**Mus musculus Igkv4-68 (Immunoglobulin kappa variable 4-68) [A0A0B4J1I7]**

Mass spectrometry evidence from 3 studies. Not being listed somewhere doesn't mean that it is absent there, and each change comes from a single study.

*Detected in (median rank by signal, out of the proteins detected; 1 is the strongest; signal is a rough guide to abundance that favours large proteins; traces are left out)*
  afferent mesenteric lymph [no. 160 of 330 (1 study)]
  efferent mesenteric lymph [no. 200 of 350 (1 study)]

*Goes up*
  12 days after Trypanosoma brucei brucei infection vs before infection, in control Black mice, in blood plasma of C57BL/6 (Black) mice: 8× (n=3)
  12 days after Trypanosoma brucei brucei infection vs before infection, in haptoglobin-knockout mice, in blood plasma of haptoglobin-knockout mice: 15× (n=3)

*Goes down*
  liver-specific Uox knockout vs control, in kidney of mice with hepatocyte-specific Uox deletion and control mice: 2.8× (n=6)